**Schizosaccharomyces pombe SPBC21B10.02 (Uncharacterized protein C21B10.02)**

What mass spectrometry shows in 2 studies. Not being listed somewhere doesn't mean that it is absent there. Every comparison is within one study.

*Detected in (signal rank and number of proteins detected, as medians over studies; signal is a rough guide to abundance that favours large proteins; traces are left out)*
cultured cells — #1600 of 2300 (1 study)

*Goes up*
Schizosaccharomyces pombe whole-cell lysates; phosphate-free medium for 8 h vs before starvation: 1.5x
Schizosaccharomyces pombe whole-cell lysates; phosphate-free medium for 12 h vs before starvation: 1.8x
Schizosaccharomyces pombe whole-cell lysates; phosphate-free medium for 24 h vs before starvation: 2x